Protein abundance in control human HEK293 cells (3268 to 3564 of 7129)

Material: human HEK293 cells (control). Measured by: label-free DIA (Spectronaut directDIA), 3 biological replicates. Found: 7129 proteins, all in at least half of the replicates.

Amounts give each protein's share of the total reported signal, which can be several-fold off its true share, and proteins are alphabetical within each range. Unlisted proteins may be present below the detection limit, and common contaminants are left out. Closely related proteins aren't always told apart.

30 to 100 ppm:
Allograft inflammatory factor 1-like (AIF1L) [Q9BQI0]; Alpha-1,2-mannosyltransferase ALG9 (ALG9) [Q9H6U8]; Anaphase-promoting complex subunit 1 (ANAPC1) [Q9H1A4]; AP-3 complex subunit mu-1 (AP3M1) [Q9Y2T2]; Histone chaperone ASF1B (ASF1B) [Q9NVP2]; Argininosuccinate synthase (ASS1) [P00966]; Ataxin-2 (ATXN2) [Q99700]; Bromodomain adjacent to zinc finger domain protein 2A (BAZ2A) [Q9UIF9]; Baculoviral IAP repeat-containing protein 5 (BIRC5) [O15392]; Carbonic anhydrase-related protein (CA8) [P35219]; Calcium-dependent secretion activator 2 (CADPS2) [Q86UW7]; Calcium/calmodulin-dependent protein kinase type 1 (CAMK1) [Q14012]; G2/mitotic-specific cyclin-B1 (CCNB1) [P14635]; Cadherin-1 (CDH1) [P12830]; CDKN2AIP N-terminal-like protein (CDKN2AIPNL) [Q96HQ2].
Centrosomal protein 43 (CEP43) [O95684]; Chromodomain-helicase-DNA-binding protein 2 (CHD2) [O14647]; CCR4-NOT transcription complex subunit 10 (CNOT10) [Q9H9A5]; COP9 signalosome complex subunit 7a (COPS7A) [Q9UBW8]; Adapter molecule crk (CRK) [P46108]; Rootletin (CROCC) [Q5TZA2]; Casein kinase I isoform gamma-3 (CSNK1G3) [Q9Y6M4]; Transcriptional repressor CTCF (CTCF) [P49711]; Probable ATP-dependent RNA helicase DHX40 (DHX40) [Q8IX18]; DNA (cytosine-5)-methyltransferase 3A (DNMT3A) [Q9Y6K1]; D-aminoacyl-tRNA deacylase 1 (DTD1) [Q8TEA8]; EF-hand domain-containing protein D1 (EFHD1) [Q9BUP0]; Exocyst complex component 8 (EXOC8) [Q8IYI6]; Exosome complex component CSL4 (EXOSC1) [Q9Y3B2]; FLYWCH family member 2 (FLYWCH2) [Q96CP2].
Formin-like protein 3 (FMNL3) [Q8IVF7]; Guanine nucleotide-binding protein G(I)/G(S)/G(O) subunit gamma-2 (GNG2) [P59768]; General transcription factor IIH subunit 3 (GTF2H3) [Q13889]; Glycogen [starch] synthase, muscle (GYS1) [P13807]; HBS1-like protein (HBS1L) [Q9Y450]; Hexokinase-2 (HK2) [P52789]; Heparan sulfate 2-O-sulfotransferase 1 (HS2ST1) [Q7LGA3]; Integral membrane protein 2B (ITM2B) [Q9Y287]; Integral membrane protein 2C (ITM2C) [Q9NQX7]; Ragulator complex protein LAMTOR3 (LAMTOR3) [Q9UHA4]; LanC-like protein 2 (LANCL2) [Q9NS86]; Galectin-1 (LGALS1) [P09382]; Leucine-rich repeat-containing protein 57 (LRRC57) [Q8N9N7]; Mediator of RNA polymerase II transcription subunit 1 (MED1) [Q15648]; MAGUK p55 subfamily member 7 (MPP7) [Q5T2T1].
Mitochondrial transcription rescue factor 1 (MTRES1) [Q9P0P8]; N-acetyl-D-glucosamine kinase (NAGK) [Q9UJ70]; Protein Niban 2 (NIBAN2) [Q96TA1]; Kinetochore protein Nuf2 (NUF2) [Q9BZD4]; OCIA domain-containing protein 2 (OCIAD2) [Q56VL3]; ORM1-like protein 1 (ORMDL1) [Q9P0S3]; tRNA N6-adenosine threonylcarbamoyltransferase (OSGEP) [Q9NPF4]; Pre-B-cell leukemia transcription factor-interacting protein 1 (PBXIP1) [Q96AQ6]; Peroxisomal ATPase PEX1 (PEX1) [O43933]; Phosphatidylinositol 3-kinase catalytic subunit type 3 (PIK3C3) [Q8NEB9]; Serum paraoxonase/arylesterase 2 (PON2) [Q15165]; Peptidylprolyl isomerase domain and WD repeat-containing protein 1 (PPWD1) [Q96BP3]; 5'-AMP-activated protein kinase subunit gamma-1 (PRKAG1) [P54619]; Ribose-phosphate pyrophosphokinase 2 (PRPS2) [P11908]; Pentatricopeptide repeat-containing protein 1, mitochondrial (PTCD1) [O75127].
Tyrosine-protein phosphatase non-receptor type 13 (PTPN13) [Q12923]; Receptor-type tyrosine-protein phosphatase gamma (PTPRG) [P23470]; Ran-binding protein 9 (RANBP9) [Q96S59]; RNA-binding protein 5 (RBM5) [P52756]; MHC class II regulatory factor RFX1 (RFX1) [P22670]; Ribonuclease H2 subunit A (RNASEH2A) [O75792]; E3 ubiquitin-protein ligase BRE1A (RNF20) [Q5VTR2]; Ribonuclease P protein subunit p38 (RPP38) [P78345]; RNA polymerase-associated protein RTF1 homolog (RTF1) [Q92541]; Stromal cell-derived factor 2-like protein 1 (SDF2L1) [Q9HCN8]; Nucleoporin SEH1 (SEH1L) [Q96EE3]; Solute carrier family 12 member 4 (SLC12A4) [Q9UP95]; Zinc transporter ZIP11 (SLC39A11) [Q8N1S5]; Stromal membrane-associated protein 2 (SMAP2) [Q8WU79]; Vacuolar-sorting protein SNF8 (SNF8) [Q96H20].
Small VCP/p97-interacting protein (SVIP) [Q8NHG7]; Transforming acidic coiled-coil-containing protein 1 (TACC1) [O75410]; Thimet oligopeptidase (THOP1) [P52888]; THUMP domain-containing protein 1 (THUMPD1) [Q9NXG2]; Transmembrane protein 192 (TMEM192) [Q8IY95]; Thiol S-methyltransferase TMT1A (TMT1A) [Q9H8H3]; Tumor necrosis factor receptor superfamily member 10A (TNFRSF10A) [O00220]; 182 kDa tankyrase-1-binding protein (TNKS1BP1) [Q9C0C2]; Protein tweety homolog 3 (TTYH3) [Q9C0H2]; Gamma-tubulin complex component 2 (TUBGCP2) [Q9BSJ2]; Ubiquitin-like modifier-activating enzyme 6 (UBA6) [A0AVT1]; Ubiquitin-conjugating enzyme E2 J1 (UBE2J1) [Q9Y385]; Ubiquitin conjugation factor E4 A (UBE4A) [Q14139]; Putative E3 ubiquitin-protein ligase UBR7 (UBR7) [Q8N806]; Actin nucleation-promoting factor WASL (WASL) [O00401].
WD repeat-containing protein 62 (WDR62) [O43379]; Xyloside xylosyltransferase 1 (XXYLT1) [Q8NBI6]; 3'-5' RNA helicase YTHDC2 (YTHDC2) [Q9H6S0]; Zinc finger matrin-type protein 2 (ZMAT2) [Q96NC0].

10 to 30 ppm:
BRISC complex subunit Abraxas 2 (ABRAXAS2) [Q15018]; Medium-chain acyl-CoA ligase ACSF2, mitochondrial (ACSF2) [Q96CM8]; Adiponectin receptor protein 1 (ADIPOR1) [Q96A54]; Arf-GAP domain and FG repeat-containing protein 1 (AGFG1) [P52594]; Anaphase-promoting complex subunit 2 (ANAPC2) [Q9UJX6]; AP-1 complex subunit sigma-2 (AP1S2) [P56377]; ADP-ribosylation factor 5 (ARF5) [P84085]; ADP-ribosylation factor GTPase-activating protein 2 (ARFGAP2) [Q8N6H7]; Rho guanine nucleotide exchange factor 6 (ARHGEF6) [Q15052]; Cysteine protease ATG4B (ATG4B) [Q9Y4P1].
Autophagy-related protein 9A (ATG9A) [Q7Z3C6]; Copper transport protein ATOX1 (ATOX1) [O00244]; V-type proton ATPase 116 kDa subunit a 2 (ATP6V0A2) [Q9Y487]; V-type proton ATPase 16 kDa proteolipid subunit c (ATP6V0C) [P27449]; BAR/IMD domain-containing adapter protein 2-like 1 (BAIAP2L1) [Q9UHR4]; Uncharacterized protein C19orf47 (C19orf47) [Q8N9M1]; Uncharacterized protein C1orf198 (C1orf198) [Q9H425]; UPF0461 protein C5orf24 (C5orf24) [Q7Z6I8]; Cystathionine beta-synthase (CBS) [P35520]; Coiled-coil domain-containing protein 97 (CCDC97) [Q96F63].
Cell division cycle protein 23 homolog (CDC23) [Q9UJX2]; Ubiquitin-conjugating enzyme E2 R1 (CDC34) [P49427]; Cell division cycle-associated protein 3 (CDCA3) [Q99618]; Phosphatidate cytidylyltransferase 2 (CDS2) [O95674]; CUGBP Elav-like family member 2 (CELF2) [O95319]; Centromere protein C (CENPC) [Q03188]; Charged multivesicular body protein 2a (CHMP2A) [O43633]; CLIP-associating protein 2 (CLASP2) [O75122]; Collagen alpha-2(IV) chain (COL4A2) [P08572]; COMM domain-containing protein 2 (COMMD2) [Q86X83].
CREB-binding protein (CREBBP) [Q92793]; Cystatin-C (CST3) [P01034]; CTD small phosphatase-like protein 2 (CTDSPL2) [Q05D32]; Procathepsin L (CTSL) [P07711]; Protein CUSTOS (CUSTOS) [Q96C57]; Homeobox protein cut-like 2 (CUX2) [O14529]; Delta(24)-sterol reductase (DHCR24) [Q15392]; Dihydrofolate reductase (DHFR) [P00374]; Dehydrogenase/reductase SDR family member 7B (DHRS7B) [Q6IAN0]; Dedicator of cytokinesis protein 7 (DOCK7) [Q96N67].
Dystonin (DST) [Q03001]; Segment polarity protein dishevelled homolog DVL-2 (DVL2) [O14641]; Transcription factor COE3 (EBF3) [Q9H4W6]; Eukaryotic translation initiation factor 4E type 2 (EIF4E2) [O60573]; ER membrane protein complex subunit 6 (EMC6) [Q9BV81]; Echinoderm microtubule-associated protein-like 2 (EML2) [O95834]; Epithelial cell adhesion molecule (EPCAM) [P16422]; Epsin-2 (EPN2) [O95208]; Endoplasmic reticulum lectin 1 (ERLEC1) [Q96DZ1]; Exostosin-2 (EXT2) [Q93063].
Fumarylacetoacetase (FAH) [P16930]; Protein FAM98A (FAM98A) [Q8NCA5]; Fermitin family homolog 2 (FERMT2) [Q96AC1]; Choline/ethanolamine transporter FLVCR1 (FLVCR1) [Q9Y5Y0]; Formin-like protein 2 (FMNL2) [Q96PY5]; Forkhead box protein K1 (FOXK1) [P85037]; Golgi-specific brefeldin A-resistance guanine nucleotide exchange factor 1 (GBF1) [Q92538]; Lysophospholipase D GDPD1 (GDPD1) [Q8N9F7]; Glycerol kinase (GK) [P32189]; Geminin (GMNN) [O75496].
Progranulin (GRN) [P28799]; Glycogen synthase kinase-3 beta (GSK3B) [P49841]; Transcription initiation factor IIA subunit 2 (GTF2A2) [P52657]; GTP-binding protein 8 (GTPBP8) [Q8N3Z3]; Lymphoid-specific helicase (HELLS) [Q9NRZ9]; Adenosine 5'-monophosphoramidase HINT3 (HINT3) [Q9NQE9]; Protein-S-isoprenylcysteine O-methyltransferase (ICMT) [O60725]; Gamma-interferon-inducible protein 16 (IFI16) [Q16666]; Insulin receptor (INSR) [P06213]; Integrator complex subunit 14 (INTS14) [Q96SY0].
Lysine-specific histone demethylase 2 (KDM1B) [Q8NB78]; Importin subunit alpha-6 (KPNA5) [O15131]; Kynurenine--oxoglutarate transaminase 3 (KYAT3) [Q6YP21]; Endoribonuclease LACTB2 (LACTB2) [Q53H82]; DNA ligase 1 (LIG1) [P18858]; LIM and senescent cell antigen-like-containing domain protein 1 (LIMS1) [P48059]; Leucine-rich repeat and calponin homology domain-containing protein 2 (LRCH2) [Q5VUJ6]; Leucine-rich repeat and WD repeat-containing protein 1 (LRWD1) [Q9UFC0]; Acyl-protein thioesterase 2 (LYPLA2) [O95372]; Dual specificity mitogen-activated protein kinase kinase 4 (MAP2K4) [P45985].
MAP7 domain-containing protein 1 (MAP7D1) [Q3KQU3]; Microtubule-associated protein RP/EB family member 2 (MAPRE2) [Q15555]; Multiple coagulation factor deficiency protein 2 (MCFD2) [Q8NI22]; Mediator of RNA polymerase II transcription subunit 16 (MED16) [Q9Y2X0]; Mediator of RNA polymerase II transcription subunit 23 (MED23) [Q9ULK4]; Maternal embryonic leucine zipper kinase (MELK) [Q14680]; MAX gene-associated protein (MGA) [Q8IWI9]; MICOS complex subunit MIC13 (MICOS13) [Q5XKP0]; Protein Mis18-alpha (MIS18A) [Q9NYP9]; Mannose-6-phosphate isomerase (MPI) [P34949].
Myosin phosphatase Rho-interacting protein (MPRIP) [Q6WCQ1]; NADH-ubiquinone oxidoreductase chain 4 (MT-ND4) [P03905]; 5-formyltetrahydrofolate cyclo-ligase (MTHFS) [P49914]; Serine/threonine-protein kinase mTOR (MTOR) [P42345]; Poly(A) RNA polymerase, mitochondrial (MTPAP) [Q9NVV4]; Neurochondrin (NCDN) [Q9UBB6]; SH2/SH3 adapter protein NCK1 (NCK1) [P16333]; NADH dehydrogenase [ubiquinone] 1 subunit C1, mitochondrial (NDUFC1) [O43677]; Adaptin ear-binding coat-associated protein 1 (NECAP1) [Q8NC96]; Deaminated glutathione amidase (NIT1) [Q86X76].
Nucleolar protein 9 (NOP9) [Q86U38]; Non-structural maintenance of chromosomes element 3 homolog (NSMCE3) [Q96MG7]; Non-structural maintenance of chromosomes element 4 homolog A (NSMCE4A) [Q9NXX6]; Nuclear speckle splicing regulatory protein 1 (NSRP1) [Q9H0G5]; 5'-nucleotidase domain-containing protein 3 (NT5DC3) [Q86UY8]; Tudor-interacting repair regulator protein (NUDT16L1) [Q9BRJ7]; Ubiquitin thioesterase otulin (OTULIN) [Q96BN8]; Prolyl 3-hydroxylase 2 (P3H2) [Q8IVL5]; Serine/threonine-protein kinase PAK 1 (PAK1) [Q13153]; Poly(A) polymerase alpha (PAPOLA) [P51003].
Propionyl-CoA carboxylase alpha chain, mitochondrial (PCCA) [P05165]; Protocadherin-7 (PCDH7) [O60245]; Proprotein convertase subtilisin/kexin type 5 (PCSK5) [Q92824]; Phosducin-like protein (PDCL) [Q13371]; Protein disulfide-isomerase A5 (PDIA5) [Q14554]; Pyruvate dehydrogenase phosphatase regulatory subunit, mitochondrial (PDPR) [Q8NCN5]; PDZ domain-containing protein 8 (PDZD8) [Q8NEN9]; Polyhomeotic-like protein 1 (PHC1) [P78364]; Polyhomeotic-like protein 2 (PHC2) [Q8IXK0]; Polyhomeotic-like protein 3 (PHC3) [Q8NDX5].
GPI ethanolamine phosphate transferase 2, catalytic subunit (PIGG) [Q5H8A4]; Type 1 phosphatidylinositol 4,5-bisphosphate 4-phosphatase (PIP4P1) [Q86T03]; Lysosomal phospholipase A and acyltransferase (PLA2G15) [Q8NCC3]; 1-phosphatidylinositol 4,5-bisphosphate phosphodiesterase beta-4 (PLCB4) [Q15147]; Pleckstrin homology domain-containing family A member 5 (PLEKHA5) [Q9HAU0]; Bifunctional polynucleotide phosphatase/kinase (PNKP) [Q96T60]; DNA polymerase epsilon catalytic subunit A (POLE) [Q07864]; DNA-directed RNA polymerase II subunit RPB11-a (POLR2J/POLR2J2/POLR2J3) [P52435]; DNA-directed RNA polymerase III subunit RPC1 (POLR3A) [O14802]; Serine/threonine-protein phosphatase 4 regulatory subunit 3A (PPP4R3A) [Q6IN85].
Proline-rich protein PRCC (PRCC) [Q92733]; cAMP-dependent protein kinase type II-beta regulatory subunit (PRKAR2B) [P31323]; Presenilin-1 (PSEN1) [P49768]; Prostaglandin reductase 3 (PTGR3) [Q8N4Q0]; Receptor-type tyrosine-protein phosphatase delta (PTPRD) [P23468]; Queuosine 5'-phosphate N-glycosylase/hydrolase (QNG1) [Q5T6V5]; Glutaminyl-peptide cyclotransferase-like protein (QPCTL) [Q9NXS2]; Glutamyl-tRNA(Gln) amidotransferase subunit A, mitochondrial (QRSL1) [Q9H0R6]; E3 ubiquitin-protein ligase RAD18 (RAD18) [Q9NS91]; RalA-binding protein 1 (RALBP1) [Q15311].
Ral GTPase-activating protein subunit alpha-1 (RALGAPA1) [Q6GYQ0]; RNA guanine-N7 methyltransferase activating subunit (RAMAC) [Q9BTL3]; RNA guanine-N7 methyltransferase-activating subunit-like protein (RAMACL) [A0A3B3IU46]; RNA-binding protein 26 (RBM26) [Q5T8P6]; Ribosome production factor 1 (RPF1) [Q9H9Y2]; Ribonuclease P protein subunit p25-like protein (RPP25L) [Q8N5L8]; Ras-related GTP-binding protein B (RRAGB) [Q5VZM2]; Ras-related protein R-Ras2 (RRAS2) [P62070]; Ras-responsive element-binding protein 1 (RREB1) [Q92766]; DNA-binding protein SATB2 (SATB2) [Q9UPW6].
Selenocysteine lyase (SCLY) [Q96I15]; N-terminal kinase-like protein (SCYL1) [Q96KG9]; Splicing regulator SDE2 (SDE2) [Q6IQ49]; Selenoprotein S (SELENOS) [Q9BQE4]; Septin-8 (SEPTIN8) [Q92599]; Sideroflexin-2 (SFXN2) [Q96NB2]; Tyrosine-protein phosphatase non-receptor type substrate 1 (SIRPA) [P78324]; NAD-dependent protein deacylase sirtuin-5, mitochondrial (SIRT5) [Q9NXA8]; Monocarboxylate transporter 10 (SLC16A10) [Q8TF71]; Neutral amino acid transporter A (SLC1A4) [P43007].
Anion exchange protein 2 (SLC4A2) [P04920]; Sodium- and chloride-dependent creatine transporter 1 (SLC6A8) [P48029]; Sarcolemmal membrane-associated protein (SLMAP) [Q14BN4]; SWI/SNF-related matrix-associated actin-dependent regulator of chromatin subfamily A member 1 (SMARCA1) [P28370]; Structural maintenance of chromosomes protein 6 (SMC6) [Q96SB8]; Sorting nexin-17 (SNX17) [Q15036]; Maspardin (SPG21) [Q9NZD8]; Splicing regulatory glutamine/lysine-rich protein 1 (SREK1) [Q8WXA9]; SRSF protein kinase 2 (SRPK2) [P78362]; RNA polymerase II subunit A C-terminal domain phosphatase SSU72 (SSU72) [Q9NP77].
Transcription initiation factor TFIID subunit 10 (TAF10) [Q12962]; Protein TANC1 (TANC1) [Q9C0D5]; Serine/threonine-protein kinase TAO1 (TAOK1) [Q7L7X3]; Serine/threonine-protein kinase TAO3 (TAOK3) [Q9H2K8]; Antigen peptide transporter 1 (TAP1) [Q03518]; Transcriptional enhancer factor TEF-1 (TEAD1) [P28347]; Dimethyladenosine transferase 1, mitochondrial (TFB1M) [Q8WVM0]; Tight junction protein 2 (TJP2) [Q9UDY2]; Complex I assembly factor TMEM126B, mitochondrial (TMEM126B) [Q8IUX1]; Transmembrane protein 131 (TMEM131) [Q92545].
Transmembrane protein 179B (TMEM179B) [Q7Z7N9]; Transmembrane protein 59 (TMEM59) [Q9BXS4]; Transmembrane and ubiquitin-like domain-containing protein 1 (TMUB1) [Q9BVT8]; Transmembrane and ubiquitin-like domain-containing protein 2 (TMUB2) [Q71RG4]; Toll-interacting protein (TOLLIP) [Q9H0E2]; Translocating chain-associated membrane protein 1 (TRAM1) [Q15629]; Zinc finger protein RFP (TRIM27) [P14373]; Thyroid receptor-interacting protein 11 (TRIP11) [Q15643]; Mitochondrial tRNA-specific 2-thiouridylase 1 (TRMU) [O75648]; Tetratricopeptide repeat protein 13 (TTC13) [Q8NBP0].
Thioredoxin-like protein 4A (TXNL4A) [P83876]; Ubiquitin-associated protein 2 (UBAP2) [Q5T6F2]; UDP-glucose 6-dehydrogenase (UGDH) [O60701]; Vesicle transport protein USE1 (USE1) [Q9NZ43]; Protein VAC14 homolog (VAC14) [Q08AM6]; WD repeat and HMG-box DNA-binding protein 1 (WDHD1) [O75717]; tRNA (34-2'-O)-methyltransferase regulator WDR6 (WDR6) [Q9NNW5]; Wolframin (WFS1) [O76024]; YEATS domain-containing protein 4 (YEATS4) [O95619]; Protein YIPF3 (YIPF3) [Q9GZM5].
Zinc finger protein 318 (ZNF318) [Q5VUA4]; Zinc finger HIT domain-containing protein 2 (ZNHIT2) [Q9UHR6]; Zinc finger protein ZPR1 (ZPR1) [O75312].